== Rattus norvegicus Signal recognition particle subunit SRP54 (Srp54) ==

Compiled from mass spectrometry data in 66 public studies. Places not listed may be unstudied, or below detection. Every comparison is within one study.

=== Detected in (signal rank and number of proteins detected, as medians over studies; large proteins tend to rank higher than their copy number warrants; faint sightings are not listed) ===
  neurointermediate lobe of pituitary — no. 730 of 7400 (2 studies, 570 to 900)
  INS-1E cells — no. 680 of 6300 (2 studies, 480 to 890)
  prostate — no. 620 of 3900 (1 study)
  Sertoli cells — no. 700 of 4400 (1 study)
  primitive heart tube — no. 1000 of 7100 (1 study)
  heart primordium — no. 1100 of 7200 (1 study)
  INS-1 832/13 cells — no. 740 of 3200 (1 study)
  submandibular gland — no. 950 of 4700 (1 study)
  INS-1 cells — no. 1000 of 5000 (1 study)
  oligodendrocyte precursor cells — no. 950 of 3400 (1 study)
  spermatocytes — no. 1100 of 4300 (1 study)
  spermatids — no. 1100 of 4200 (1 study)
  cardiac fibroblasts — no. 910 of 2800 (1 study)
  cardiomyocytes — no. 1100 of 4000 (3 studies, 970 to 2000)
  cardiomyocyte-neuron co-culture — no. 900 of 2500 (1 study)
  cultured neuronal cells — no. 1500 of 6300 (1 study)
  lateral septum — no. 1300 of 3800 (1 study)
  cortical neurons — no. 1500 of 4700 (1 study)
  PC12 cells — no. 1300 of 3600 (3 studies, 650 to 2400)
  liver — no. 1300 of 3400 (11 studies, middle half 1100 to 1400)
  kidney tubules — no. 1800 of 5900 (1 study)
  NR8383 cells — no. 1900 of 6000 (1 study)
  bone marrow mesenchymal stromal cells — no. 2100 of 7300 (1 study)
  heart ventricle — no. 1100 of 2100 (1 study)
  astrocytes — no. 1500 of 3700 (1 study)
  frontal cortex — no. 2000 of 5800 (2 studies, 1700 to 2200)
  nucleus accumbens — no. 2000 of 5900 (2 studies, 1900 to 2100)
  RCS cells — no. 1500 of 3400 (1 study)
  thymus — no. 1600 of 3800 (1 study)
  spinal cord — no. 2100 of 6200 (3 studies, 1900 to 3500)
  ovary — no. 1300 of 2400 (1 study)
  skeletal muscle — no. 1600 of 3400 (1 study)
  glomerulus — no. 2200 of 6200 (1 study)
  kidney — no. 1700 of 4000 (6 studies, 1600 to 2700)
  hippocampus — no. 2100 of 5600 (5 studies, 1500 to 3200)
  left atrium — no. 2100 of 5600 (1 study)
  right atrium — no. 2200 of 5700 (1 study)
  primary hepatocytes — no. 1400 of 2200 (1 study)
  left ventricle — no. 2200 of 5400 (1 study)
  testis — no. 1700 of 3000 (4 studies, 1600 to 2600)
  heart — no. 2300 of 5500 (4 studies, 1800 to 3300)
  right ventricle — no. 2300 of 5300 (1 study)
  spleen — no. 1700 of 2600 (1 study)
  atrial cardiomyocytes — no. 2200 of 4400 (1 study)
  lung — no. 2500 of 5100 (3 studies, 1800 to 3800)
  medial prefrontal cortex — no. 2400 of 4500 (1 study)
  medial amygdala — no. 2500 of 4500 (1 study)
  cerebellum molecular layer — no. 2800 of 5100 (1 study)
  cerebellar white matter — no. 2800 of 4900 (1 study)
  brain — no. 2700 of 3900 (3 studies, 1400 to 3000)
  trigeminal ganglion — no. 3200 of 4800 (1 study)

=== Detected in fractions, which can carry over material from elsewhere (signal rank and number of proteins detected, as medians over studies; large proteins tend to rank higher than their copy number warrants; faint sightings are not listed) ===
  INS-1E cells, membranes — no. 420 of 9300 (1 study)
  INS-1E cells, nucleus — no. 2000 of 9300 (1 study)

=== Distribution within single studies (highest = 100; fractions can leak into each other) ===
  fractions of INS-1E cells: membranes 100, whole 46, nucleus 17, cytoplasm 14

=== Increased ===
  doxorubicin vs saline — hearts of young Sprague-Dawley rats, males and females pooled — 1.6-fold (n=6)

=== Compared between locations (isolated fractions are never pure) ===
  cytoplasm vs total lysate — Rattus norvegicus INS-1E cells — 4.5-fold lower (n=3)
  membrane fraction vs total lysate — Rattus norvegicus INS-1E cells — 1.8-fold higher (n=3)
  nucleus vs total lysate — Rattus norvegicus INS-1E cells — 2.6-fold lower (n=3)
  liver vs brain — Rattus norvegicus — 2.3-fold higher (n=8, technical repeats)